## CTHT_0072220 (Methyltransferase-like protein), Chaetomium thermophilum

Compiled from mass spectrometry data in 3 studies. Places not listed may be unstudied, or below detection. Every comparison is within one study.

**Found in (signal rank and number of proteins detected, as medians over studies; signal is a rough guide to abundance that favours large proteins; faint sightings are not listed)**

• cultured cells	#200 of 5000 (1 study)
• mycelium	#500 of 3700 (1 study)

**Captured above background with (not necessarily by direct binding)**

• SND3-TwinStrep/CCDC47-FLAG pull-down vs wild-type control pull-down, both in the ribosome-pellet fraction, in ribosome-pellet fraction of anti-FLAG pull-downs from Chaetomium thermophilum membranes: quantified only in SND3/CCDC47 pellet (n=4)